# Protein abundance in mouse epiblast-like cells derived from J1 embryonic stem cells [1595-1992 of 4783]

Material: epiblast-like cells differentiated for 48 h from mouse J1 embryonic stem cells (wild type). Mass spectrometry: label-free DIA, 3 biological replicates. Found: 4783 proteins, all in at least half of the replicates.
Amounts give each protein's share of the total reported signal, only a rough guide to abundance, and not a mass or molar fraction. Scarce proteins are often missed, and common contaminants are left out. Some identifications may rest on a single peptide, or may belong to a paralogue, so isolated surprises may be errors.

| Gene | Name | Share (ppm) |
| --- | --- | --- |
| Nacc1 | Nucleus accumbens-associated protein 1 | 66 |
| Frg1 | Protein FRG1 | 66 |
| Spag7 | Sperm-associated antigen 7 | 66 |
| Uqcc6 | Ubiquinol-cytochrome c reductase complex assembly factor 6 | 66 |
| Macroh2a1 | Core histone macro-H2A.1 | 66 |
| Pafah1b2 | Platelet-activating factor acetylhydrolase IB subunit alpha2 | 66 |
| Smarca4 | SWI/SNF-related matrix-associated actin-dependent regulator of chromatin subfamily A member 4 | 66 |
| Ptpa | Serine/threonine-protein phosphatase 2A activator | 66 |
| Cul2 | Cullin-2 | 66 |
| Ndufb10 | NADH dehydrogenase [ubiquinone] 1 beta subcomplex subunit 10 | 66 |
| Gtf2f1 | General transcription factor IIF subunit 1 | 66 |
| Rnaseh2a | Ribonuclease H2 subunit A | 66 |
| Uqcr10 | Cytochrome b-c1 complex subunit 9 | 66 |
| Inpp5d | Phosphatidylinositol 3,4,5-trisphosphate 5-phosphatase 1 | 66 |
| Prrc2a | Protein PRRC2A | 66 |
| Exosc10 | Exosome complex component 10 | 66 |
| Elp3 | Elongator complex protein 3 | 66 |
| Uchl5 | Ubiquitin carboxyl-terminal hydrolase isozyme L5 | 66 |
| Mocs1 | Molybdenum cofactor biosynthesis protein 1 | 66 |
| Cox6b1 | Cytochrome c oxidase subunit 6B1 | 66 |
| Gabpa | GA-binding protein alpha chain | 66 |
| Psmd9 | 26S proteasome non-ATPase regulatory subunit 9 | 66 |
| Tomm6 | Mitochondrial import receptor subunit TOM6 homolog | 66 |
| Ptrh2 | Peptidyl-tRNA hydrolase 2, mitochondrial | 65 |
| Rnaseh2c | Ribonuclease H2 subunit C | 65 |
| Eci1 | Enoyl-CoA delta isomerase 1, mitochondrial | 65 |
| Drg2 | Developmentally-regulated GTP-binding protein 2 | 65 |
| Pfkl | ATP-dependent 6-phosphofructokinase, liver type | 65 |
| Cdc16 | Cell division cycle protein 16 homolog | 65 |
| Mrpl23 | Large ribosomal subunit protein uL23m | 65 |
| Poldip3 | Polymerase delta-interacting protein 3 | 65 |
| Wdhd1 | WD repeat and HMG-box DNA-binding protein 1 | 65 |
| Dnajb1 | DnaJ homolog subfamily B member 1 | 65 |
| Smarcb1 | SWI/SNF-related matrix-associated actin-dependent regulator of chromatin subfamily B member 1 | 65 |
| Srpk1 | SRSF protein kinase 1 | 65 |
| Abt1 | Activator of basal transcription 1 | 65 |
| Taf9 | Transcription initiation factor TFIID subunit 9 | 65 |
| Sart3 | Spliceosome associated factor 3, U4/U6 recycling protein | 65 |
| Col18a1 | Collagen, type XVIII, alpha 1 | 65 |
| Esf1 | ESF1 homolog | 65 |
| Mnd1 | Meiotic nuclear division protein 1 homolog | 64 |
| Smc6 | Structural maintenance of chromosomes protein 6 | 64 |
| Rps6ka3 | Ribosomal protein S6 kinase alpha-3 | 64 |
| Hpcal1 | Hippocalcin-like protein 1 | 64 |
| Vac14 | Protein VAC14 homolog | 64 |
| Ndufaf1 | Complex I intermediate-associated protein 30, mitochondrial | 64 |
| Vta1 | Vacuolar protein sorting-associated protein VTA1 homolog | 64 |
| Kti12 | Protein KTI12 homolog | 64 |
| Xpo5 | Exportin-5 | 64 |
| Cuta | Protein CutA | 64 |
| Lamtor1 | Ragulator complex protein LAMTOR1 | 64 |
| Sf3a2 | Splicing factor 3A subunit 2 | 64 |
| Ppp4r2 | Serine/threonine-protein phosphatase 4 regulatory subunit 2 | 64 |
| Kpna3 | Importin subunit alpha-4 | 64 |
| Usf1 | Upstream stimulatory factor 1 | 64 |
| Rpf2 | Ribosome production factor 2 homolog | 64 |
| Epcam | Epithelial cell adhesion molecule | 64 |
| Lactb2 | Endoribonuclease LACTB2 | 64 |
| Cttn | Src substrate cortactin | 63 |
| Dppa4 | Developmental pluripotency-associated protein 4 | 63 |
| Sox3 | Transcription factor SOX-3 | 63 |
| Lsm14b | Protein LSM14 homolog B | 63 |
| Ing5 | Inhibitor of growth protein 5 | 63 |
| Grpel1 | GrpE protein homolog 1, mitochondrial | 63 |
| Rad21 | Double-strand-break repair protein rad21 homolog | 63 |
| Nop14 | Nucleolar protein 14 | 63 |
| Atp5pb | ATP synthase peripheral stalk subunit b, mitochondrial | 63 |
| Ndufa10 | NADH dehydrogenase [ubiquinone] 1 alpha subcomplex subunit 10, mitochondrial | 63 |
| Suclg1 | Succinate--CoA ligase [ADP/GDP-forming] subunit alpha, mitochondrial | 63 |
| Flot1 | Flotillin-1 | 63 |
| Amt | Aminomethyltransferase, mitochondrial | 63 |
| Vps4b | Vacuolar protein sorting-associated protein 4B | 62 |
| Prpf40a | Pre-mRNA-processing factor 40 homolog A | 62 |
| Psg27 | Pregnancy-specific beta-1-glycoprotein 27 | 62 |
| Rrp9 | U3 small nucleolar RNA-interacting protein 2 | 62 |
| Prim1 | DNA primase small subunit | 62 |
| Rab5if | GEL complex subunit OPTI | 62 |
| Tjp1 | Tight junction protein 1 | 62 |
| Arfgap1 | ADP-ribosylation factor GTPase-activating protein 1 | 62 |
| Rheb | GTP-binding protein Rheb | 62 |
| Colgalt1 | Procollagen galactosyltransferase 1 | 62 |
| Vps36 | Vacuolar protein-sorting-associated protein 36 | 62 |
| Ehd4 | EH domain-containing protein 4 | 62 |
| Ttc27 | Tetratricopeptide repeat protein 27 | 62 |
| Cks2 | Cyclin-dependent kinases regulatory subunit 2 | 62 |
| Gnas | Guanine nucleotide-binding protein G(s) subunit alpha isoforms short | 62 |
| Rfc1 | Replication factor C subunit 1 | 62 |
| Fam3c | Protein FAM3C | 62 |
| Rere | Arginine-glutamic acid dipeptide repeats protein | 62 |
| Vasp | Vasodilator-stimulated phosphoprotein | 62 |
| Dhx37 | DEAH (Asp-Glu-Ala-His) box polypeptide 37 | 62 |
| Fads1 | Acyl-CoA (8-3)-desaturase | 62 |
| Me2 | NAD-dependent malic enzyme, mitochondrial | 62 |
| Elavl2 | ELAV-like protein 2 | 61 |
| Bag6 | Large proline-rich protein BAG6 | 61 |
| Dhrs7b | Dehydrogenase/reductase SDR family member 7B | 61 |
| Bop1 | Ribosome biogenesis protein BOP1 | 61 |
| Znf219 | Zinc finger protein 219 | 61 |
| Paip2b/Paip2 | Polyadenylate-binding protein-interacting protein 2B | 61 |
| Exosc1 | Exosome complex component CSL4 | 61 |
| Gigyf2 | GRB10-interacting GYF protein 2 | 61 |
| Fxn | Frataxin, mitochondrial | 61 |
| Ipo4 | Importin-4 | 61 |
| Map1s | Microtubule-associated protein 1S | 61 |
| Dync1i2 | Cytoplasmic dynein 1 intermediate chain 2 | 61 |
| Pex14 | Peroxisomal membrane protein PEX14 | 61 |
| Bcat1 | Branched-chain-amino-acid aminotransferase, cytosolic | 61 |
| Ung | Uracil-DNA glycosylase | 61 |
| Tbl1xr1 | F-box-like/WD repeat-containing protein TBL1XR1 | 61 |
| Gtf2e1 | General transcription factor IIE subunit 1 | 61 |
| Tex10 | Testis-expressed protein 10 | 60 |
| Nufip2 | FMR1-interacting protein NUFIP2 | 60 |
| Zc3hc1 | Zinc finger C3HC-type protein 1 | 60 |
| Txnip | Thioredoxin-interacting protein | 60 |
| Peg10 | Retrotransposon-derived protein PEG10 | 60 |
| Thyn1 | Thymocyte nuclear protein 1 | 60 |
| Lin7c | Protein lin-7 homolog C | 60 |
| Cnot9 | CCR4-NOT transcription complex subunit 9 | 60 |
| Dr1 | Protein Dr1 | 60 |
| Cks1b | Cyclin-dependent kinases regulatory subunit 1 | 60 |
| Tsc22d1 | TSC22 domain family protein 1 | 60 |
| Mycbp | c-Myc-binding protein | 60 |
| Lamtor5 | Ragulator complex protein LAMTOR5 | 60 |
| Phf23 | PHD finger protein 23 | 60 |
| Arhgap45 | Rho GTPase-activating protein 45 | 60 |
| Wdr18 | WD repeat-containing protein 18 | 59 |
| Camk2g | Calcium/calmodulin-dependent protein kinase type II subunit gamma | 59 |
| Pbk | Lymphokine-activated killer T-cell-originated protein kinase | 59 |
| Rbm15 | RNA-binding protein 15 | 59 |
| Ndufa8 | NADH dehydrogenase [ubiquinone] 1 alpha subcomplex subunit 8 | 59 |
| Nup107 | Nuclear pore complex protein Nup107 | 59 |
| Lancl2 | LanC-like protein 2 | 59 |
| Bcas2 | Pre-mRNA-splicing factor SPF27 | 59 |
| Mrpl21 | Large ribosomal subunit protein bL21m | 59 |
| Rbm34 | RNA-binding protein 34 | 59 |
| Polr1f | DNA-directed RNA polymerase I subunit RPA43 | 59 |
| Prps2 | Ribose-phosphate pyrophosphokinase 2 | 59 |
| Actr1b | Beta-centractin | 59 |
| Pgp | Glycerol-3-phosphate phosphatase | 59 |
| Pawr | PRKC apoptosis WT1 regulator protein | 59 |
| Mfap1a/Mfap1b | Microfibrillar-associated protein 1A | 59 |
| Cops4 | COP9 signalosome complex subunit 4 | 59 |
| Cops7a | COP9 signalosome complex subunit 7a | 59 |
| Wdr3 | WD repeat-containing protein 3 | 59 |
| Sec61b | Protein transport protein Sec61 subunit beta | 59 |
| Mapk3 | Mitogen-activated protein kinase 3 | 59 |
| Mettl5 | rRNA N(6)-adenosine-methyltransferase METTL5 | 58 |
| Arpc4 | Actin-related protein 2/3 complex subunit 4 | 58 |
| Mtcl1 | Microtubule cross-linking factor 1 | 58 |
| Rprd1b | Regulation of nuclear pre-mRNA domain-containing protein 1B | 58 |
| Cept1 | Choline/ethanolaminephosphotransferase 1 | 58 |
| Rnf2 | E3 ubiquitin-protein ligase RING2 | 58 |
| Dpysl2 | Dihydropyrimidinase-related protein 2 | 58 |
| Cpsf2 | Cleavage and polyadenylation specificity factor subunit 2 | 58 |
| Leo1 | RNA polymerase-associated protein LEO1 | 58 |
| Nol11 | Nucleolar protein 11 | 58 |
| Rab1a | small monomeric GTPase | 58 |
| Thumpd3 | tRNA (guanine(6)-N(2))-methyltransferase THUMP3 | 58 |
| Dst | Dystonin | 58 |
| Plrg1 | Pleiotropic regulator 1 | 58 |
| Scfd1 | Sec1 family domain-containing protein 1 | 57 |
| Znf638 | Zinc finger protein 638 | 57 |
| Cdh1 | Cadherin-1 | 57 |
| Luzp1 | Leucine zipper protein 1 | 57 |
| Timm44 | Mitochondrial import inner membrane translocase subunit TIM44 | 57 |
| Sec13 | Protein SEC13 homolog | 57 |
| Bcam | Basal cell adhesion molecule | 57 |
| Swi5 | DNA repair protein SWI5 homolog | 57 |
| Rdh11 | Retinol dehydrogenase 11 | 57 |
| Srpk2 | SRSF protein kinase 2 | 57 |
| Snap23 | Synaptosomal-associated protein 23 | 57 |
| Cct6b | T-complex protein 1 subunit zeta-2 | 57 |
| Usp47 | Ubiquitin carboxyl-terminal hydrolase 47 | 57 |
| Ark2n | Arkadia (RNF111) N-terminal like PKA signaling regulator 2N | 57 |
| Spcs3 | Signal peptidase complex subunit 3 | 57 |
| Dnajb6 | DnaJ homolog subfamily B member 6 | 57 |
| Tfam | Transcription factor A, mitochondrial | 57 |
| Ndufa7 | NADH dehydrogenase [ubiquinone] 1 alpha subcomplex subunit 7 | 57 |
| Cbl | E3 ubiquitin-protein ligase CBL | 57 |
| Tdp1 | Tyrosyl-DNA phosphodiesterase 1 | 57 |
| Vps29 | Vacuolar protein sorting-associated protein 29 | 57 |
| Supt4h1a/Supt4h1b | Transcription elongation factor SPT4-A | 57 |
| Rbm42 | RNA-binding protein 42 | 57 |
| Ndufv2 | NADH dehydrogenase [ubiquinone] flavoprotein 2, mitochondrial | 56 |
| Tmed10 | Transmembrane emp24 domain-containing protein 10 | 56 |
| Rap1a | Ras-related protein Rap-1A | 56 |
| Tma16 | Translation machinery-associated protein 16 | 56 |
| Serpinh1 | Serpin H1 | 56 |
| Wdr74 | WD repeat-containing protein 74 | 56 |
| Ube2g1 | Ubiquitin-conjugating enzyme E2 G1 | 56 |
| Fmr1 | Fragile X messenger ribonucleoprotein 1 | 56 |
| Fnbp4 | Formin-binding protein 4 | 56 |
| Fkbp5 | Peptidyl-prolyl cis-trans isomerase FKBP5 | 56 |
| Mrps28 | Small ribosomal subunit protein bS1m | 56 |
| Washc2 | WASH complex subunit 2 | 56 |
| Eps15l1 | Epidermal growth factor receptor substrate 15-like 1 | 56 |
| Ubqln2 | Ubiquilin-2 | 56 |
| Ccdc25 | Coiled-coil domain-containing protein 25 | 56 |
| Ubxn7 | UBX domain-containing protein 7 | 56 |
| Papola | Poly(A) polymerase alpha | 55 |
| Hmgcl | Hydroxymethylglutaryl-CoA lyase, mitochondrial | 55 |
| Tkfc | Triokinase/FMN cyclase | 55 |
| Fth1 | Ferritin heavy chain | 55 |
| Hunk | Hormonally up-regulated neu tumor-associated kinase | 55 |
| Rrp36 | rRNA biogenesis protein RRP36 | 55 |
| Spcs2 | Signal peptidase complex subunit 2 | 55 |
| E2f4 | Transcription factor E2F4 | 55 |
| Eif2b5 | Translation initiation factor eIF2B subunit epsilon | 55 |
| Nnt | NAD(P) transhydrogenase, mitochondrial | 55 |
| Pam16 | Mitochondrial import inner membrane translocase subunit TIM16 | 55 |
| Mrpl18 | Large ribosomal subunit protein uL18m | 55 |
| Rab5a | Ras-related protein Rab-5A | 55 |
| Mrpl11 | Large ribosomal subunit protein uL11m | 55 |
| Eif2d | Eukaryotic translation initiation factor 2D | 55 |
| Ccna2 | Cyclin-A2 | 55 |
| Slc7a3 | Cationic amino acid transporter 3 | 55 |
| Rrp7a | Ribosomal RNA-processing protein 7 homolog A | 55 |
| Txlna | Alpha-taxilin | 55 |
| Tarbp2 | RISC-loading complex subunit TARBP2 | 55 |
| Pmm2 | Phosphomannomutase 2 | 55 |
| Scamp3 | Secretory carrier-associated membrane protein 3 | 55 |
| Pgm3 | Phosphoacetylglucosamine mutase | 55 |
| Glg1 | Golgi apparatus protein 1 | 55 |
| Eed | Polycomb protein EED | 54 |
| Mrpl12 | Large ribosomal subunit protein bL12m | 54 |
| Ring1 | E3 ubiquitin-protein ligase RING1 | 54 |
| Nfatc2ip | NFATC2-interacting protein | 54 |
| Uqcrc2 | Cytochrome b-c1 complex subunit 2, mitochondrial | 54 |
| Ifitm2 | Interferon-induced transmembrane protein 2 | 54 |
| Mrpl13 | Large ribosomal subunit protein uL13m | 54 |
| Nup37 | Nucleoporin Nup37 | 54 |
| Dtd1 | D-aminoacyl-tRNA deacylase 1 | 54 |
| Ttc33 | Tetratricopeptide repeat protein 33 | 54 |
| Pdlim5 | PDZ and LIM domain protein 5 | 54 |
| Smim20 | Small integral membrane protein 20 | 54 |
| Cul4b | Cullin-4B | 54 |
| Mphosph8 | M-phase phosphoprotein 8 | 54 |
| Bcar1 | Breast cancer anti-estrogen resistance protein 1 | 54 |
| Isoc2a | Isochorismatase domain-containing protein 2A | 53 |
| Zyx | Zyxin | 53 |
| Lamc1 | Laminin subunit gamma-1 | 53 |
| Dhx36 | ATP-dependent DNA/RNA helicase DHX36 | 53 |
| Tpx2 | Targeting protein for Xklp2 | 53 |
| Nfu1 | NFU1 iron-sulfur cluster scaffold homolog, mitochondrial | 53 |
| Rbm10 | RNA-binding protein 10 | 53 |
| Adnp | Activity-dependent neuroprotector homeobox protein | 53 |
| Eif2b3 | Translation initiation factor eIF2B subunit gamma | 53 |
| Mrpl49 | Large ribosomal subunit protein mL49 | 53 |
| Rcn1 | Reticulocalbin-1 | 53 |
| Arf5 | ADP-ribosylation factor 5 | 53 |
| Klhdc4 | Kelch domain-containing protein 4 | 53 |
| Irf2bp2 | Interferon regulatory factor 2-binding protein 2 | 53 |
| Pycard | Apoptosis-associated speck-like protein containing a CARD | 53 |
| Utp6 | U3 small nucleolar RNA-associated protein 6 homolog | 53 |
| Epha2 | Ephrin type-A receptor 2 | 53 |
| Gmnn | Geminin | 53 |
| Epha4 | Ephrin type-A receptor 4 | 53 |
| Gpatch11 | G patch domain-containing protein 11 | 53 |
| Vps25 | Vacuolar protein-sorting-associated protein 25 | 53 |
| Erp44 | Endoplasmic reticulum resident protein 44 | 53 |
| Hdgfl2 | Hepatoma-derived growth factor-related protein 2 | 53 |
| Znhit6 | Box C/D snoRNA protein 1 | 53 |
| Cdk13 | Cyclin-dependent kinase 13 | 52 |
| Snrnp40 | U5 small nuclear ribonucleoprotein 40 kDa protein | 52 |
| Cirbp | Cold-inducible RNA-binding protein | 52 |
| Pold3 | DNA polymerase delta subunit 3 | 52 |
| Nol6 | Nucleolar protein 6 | 52 |
| Pmf1 | Polyamine-modulated factor 1 | 52 |
| Rcl1 | RNA 3'-terminal phosphate cyclase-like protein | 52 |
| Grm7 | Metabotropic glutamate receptor 7 | 52 |
| Prpf31 | U4/U6 small nuclear ribonucleoprotein Prp31 | 52 |
| Lamtor2 | Ragulator complex protein LAMTOR2 | 52 |
| Cebpz | CCAAT/enhancer-binding protein zeta | 52 |
| Rbm19 | Probable RNA-binding protein 19 | 52 |
| Wdr77 | Methylosome protein WDR77 | 52 |
| Ncapg | Non-SMC condensin I complex, subunit G | 52 |
| Prpf38a | Pre-mRNA-splicing factor 38A | 52 |
| Map7d1 | MAP7 domain-containing protein 1 | 52 |
| Ranbp10 | Ran-binding protein 10 | 52 |
| Rpap3 | RNA polymerase II-associated protein 3 | 52 |
| Ncor1 | Nuclear receptor corepressor 1 | 52 |
| Spc24 | Kinetochore protein Spc24 | 52 |
| Mrps33 | Small ribosomal subunit protein mS33 | 51 |
| Gstt2 | Glutathione S-transferase theta-2 | 51 |
| Tbc1d2b | TBC1 domain family member 2B | 51 |
| Pfkp | ATP-dependent 6-phosphofructokinase, platelet type | 51 |
| Hnrnpul1 | Heterogeneous nuclear ribonucleoprotein U-like protein 1 | 51 |
| Pold1 | DNA polymerase delta catalytic subunit | 51 |
| Ncapd3 | Condensin-2 complex subunit D3 | 51 |
| Hikeshi | Protein Hikeshi | 51 |
| Skt | Sickle tail protein | 51 |
| Gfus | GDP-L-fucose synthase | 51 |
| Coa7 | Cytochrome c oxidase assembly factor 7 | 51 |
| Cpsf7 | Cleavage and polyadenylation specificity factor subunit 7 | 51 |
| Nop16 | Nucleolar protein 16 | 51 |
| Fto | Alpha-ketoglutarate-dependent dioxygenase FTO | 51 |
| Pole3 | DNA polymerase epsilon subunit 3 | 51 |
| Gpn1 | GPN-loop GTPase 1 | 51 |
| Pole4 | DNA polymerase epsilon subunit 4 | 51 |
| Chaf1a | Chromatin assembly factor 1 subunit A | 51 |
| Ak6 | Adenylate kinase isoenzyme 6 | 51 |
| Scaf4 | SR-related and CTD-associated factor 4 | 51 |
| Psmd5 | 26S proteasome non-ATPase regulatory subunit 5 | 51 |
| Zranb2 | Zinc finger Ran-binding domain-containing protein 2 | 51 |
| Mre11 | Double-strand break repair protein MRE11 | 51 |
| Smpd4 | Sphingomyelin phosphodiesterase 4 | 51 |
| Idh3b | Isocitrate dehydrogenase [NAD] subunit, mitochondrial | 51 |
| Ap2a1 | AP-2 complex subunit alpha-1 | 50 |
| Kifc1 | Kinesin-like protein KIFC1 | 50 |
| Trim24 | Transcription intermediary factor 1-alpha | 50 |
| Serpina3g | Serine protease inhibitor A3G | 50 |
| Pacsin2 | Protein kinase C and casein kinase substrate in neurons protein 2 | 50 |
| Ndufs5 | NADH dehydrogenase [ubiquinone] iron-sulfur protein 5 | 50 |
| Pdcd2 | Programmed cell death protein 2 | 50 |
| Cd2ap | CD2-associated protein | 50 |
| Rbm22 | Pre-mRNA-splicing factor RBM22 | 50 |
| Kdm1a | Lysine-specific histone demethylase 1A | 50 |
| Map2k1 | Dual specificity mitogen-activated protein kinase kinase 1 | 50 |
| Sall2 | Sal-like protein 2 | 50 |
| Taf15 | TAF15 RNA polymerase II, TATA box binding protein (TBP)-associated factor | 50 |
| Atp6v1f | V-type proton ATPase subunit F | 50 |
| Bacc1 | BPTF-associated chromatin complex component 1 | 50 |
| Sumo2 | Small ubiquitin-related modifier 2 | 50 |
| Lig3 | DNA ligase | 50 |
| Cluh | Clustered mitochondria protein homolog | 50 |
| Cyrib | CYFIP-related Rac1 interactor B | 50 |
| Pnpt1 | Polyribonucleotide nucleotidyltransferase 1, mitochondrial | 50 |
| Tmed2 | Transmembrane emp24 domain-containing protein 2 | 50 |
| Utp3 | Something about silencing protein 10 | 50 |
| Psme3ip1 | PSME3-interacting protein | 50 |
| Vapb | Vesicle-associated membrane protein-associated protein B | 50 |
| Nln | Neurolysin, mitochondrial | 50 |
| Prpf38b | Pre-mRNA-splicing factor 38B | 49 |
| Pttg1 | Securin | 49 |
| Pcmt1 | Protein-L-isoaspartate(D-aspartate) O-methyltransferase | 49 |
| Pdk3 | [Pyruvate dehydrogenase (acetyl-transferring)] kinase isozyme 3, mitochondrial | 49 |
| Nup88 | Nuclear pore complex protein Nup88 | 49 |
| Larp7 | La-related protein 7 | 49 |
| Nsdhl | Sterol-4-alpha-carboxylate 3-dehydrogenase, decarboxylating | 49 |
| Diaph1 | Protein diaphanous homolog 1 | 49 |
| Ncbp1 | Nuclear cap-binding protein subunit 1 | 49 |
| Tomm22 | Mitochondrial import receptor subunit TOM22 homolog | 49 |
| Capns1 | Calpain small subunit 1 | 49 |
| Wbp2 | WW domain-binding protein 2 | 49 |
| Akap1 | A-kinase anchor protein 1, mitochondrial | 49 |
| Ppp2r2d | Serine/threonine-protein phosphatase 2A 55 kDa regulatory subunit B delta isoform | 49 |
| Plekhf2 | Pleckstrin homology domain-containing family F member 2 | 49 |
| Adat2 | tRNA-specific adenosine deaminase 2 | 49 |
| Ehd1 | EH domain-containing protein 1 | 49 |
| Plod3 | Multifunctional procollagen lysine hydroxylase and glycosyltransferase LH3 | 49 |
| Ndufa6 | NADH dehydrogenase [ubiquinone] 1 alpha subcomplex subunit 6 | 49 |
| Slc1a4 | Neutral amino acid transporter A | 49 |
| Ndufv1 | NADH dehydrogenase [ubiquinone] flavoprotein 1, mitochondrial | 49 |
| Arhgap1 | Rho GTPase-activating protein 1 | 49 |
| Aldoc | Fructose-bisphosphate aldolase C | 49 |
| Lzic | Protein LZIC | 49 |
| Suz12 | Polycomb protein Suz12 | 49 |
| Lama3 | Laminin subunit alpha-3 | 49 |
| Utp15 | U3 small nucleolar RNA-associated protein 15 homolog | 49 |
| Pdk1 | [Pyruvate dehydrogenase (acetyl-transferring)] kinase isozyme 1, mitochondrial | 49 |
| Preb | Guanine nucleotide-exchange factor SEC12 | 49 |
| Racgap1 | Rac GTPase-activating protein 1 | 49 |
| Rpe | Ribulose-phosphate 3-epimerase | 48 |
| Stxbp2 | Syntaxin-binding protein 2 | 48 |
| Chordc1 | Cysteine and histidine-rich domain-containing protein 1 | 48 |
| Cggbp1 | CGG triplet repeat-binding protein 1 | 48 |
| Nol8 | Nucleolar protein 8 | 48 |
| Pipox | Peroxisomal sarcosine oxidase | 48 |
| Clpx | ATP-dependent clpX-like chaperone, mitochondrial | 48 |
| Naa12 | N-terminal amino-acid N(alpha)-acetyltransferase NatA | 48 |
| Riok1 | Serine/threonine-protein kinase RIO1 | 48 |
| Pwp2 | Periodic tryptophan protein 2 homolog | 48 |
| Ilkap | Integrin-linked kinase-associated serine/threonine phosphatase 2C | 48 |
| Timm8b | Mitochondrial import inner membrane translocase subunit Tim8 B | 48 |
| Mrps18a | Large ribosomal subunit protein mL66 | 48 |
| Mrpl3 | Large ribosomal subunit protein uL3m | 48 |
| Esrp1 | Epithelial splicing regulatory protein 1 | 48 |
| Ado | 2-aminoethanethiol dioxygenase | 48 |
| Uba3 | NEDD8-activating enzyme E1 catalytic subunit | 48 |
| Golph3 | Golgi phosphoprotein 3 | 48 |
| Glrx5 | Glutaredoxin-related protein 5, mitochondrial | 48 |
| Pfkm | ATP-dependent 6-phosphofructokinase, muscle type | 48 |
| Gnl3l | Guanine nucleotide-binding protein-like 3-like protein | 48 |
| Rab1b | Ras-related protein Rab-1B | 48 |
| Tmem214 | Transmembrane protein 214 | 48 |
| Gpt2 | Alanine aminotransferase 2 | 48 |
| Cwf19l1 | CWF19-like protein 1 | 48 |
| Zmynd8 | Zinc finger, MYND-type containing 8 | 48 |
| Ddx49 | Probable ATP-dependent RNA helicase DDX49 | 48 |
| Elp2 | Elongator complex protein 2 | 48 |
| Mrpl43 | Large ribosomal subunit protein mL43 | 48 |
| Dnajc21 | DnaJ homolog subfamily C member 21 | 48 |
| Gls | Glutaminase kidney isoform, mitochondrial | 48 |
| Hadhb | Trifunctional enzyme subunit beta, mitochondrial | 47 |
| Tom1 | Target of Myb1 membrane trafficking protein | 47 |
| Ptcd3 | Small ribosomal subunit protein mS39 | 47 |
| Txn2 | Thioredoxin, mitochondrial | 47 |
| Sox2 | SRY (sex determining region Y)-box 2 | 47 |